# Chlorocebus sabaeus MSH6 DNA mismatch repair protein

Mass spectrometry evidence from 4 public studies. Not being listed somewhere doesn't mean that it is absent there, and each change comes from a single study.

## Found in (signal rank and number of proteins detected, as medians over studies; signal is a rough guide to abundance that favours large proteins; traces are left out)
Vero E6 cells | #540 of 5100 (2 studies, 240 to 850)
Vero E6 cells (Chlorocebus sabaeus with Severe acute respiratory syndrome coronavirus 2) | #720 of 4400 (3 studies, 360 to 1000)
COS-7 cells | #960 of 7900 (1 study)